Rattus norvegicus Wdr76 – WD repeat-containing protein 76

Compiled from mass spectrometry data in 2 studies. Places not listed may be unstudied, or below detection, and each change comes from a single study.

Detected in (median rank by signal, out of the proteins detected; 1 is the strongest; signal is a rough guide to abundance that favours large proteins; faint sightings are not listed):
thymus: #1800 of 3800 (1 study)
INS-1E cells: #6800 of 10000 (1 study)

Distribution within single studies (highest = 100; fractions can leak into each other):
fractions of INS-1E cells: nucleus 100, membranes 31, whole 15

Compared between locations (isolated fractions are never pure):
nucleus vs total lysate — Rattus norvegicus INS-1E cells — 6.5x higher (n=3)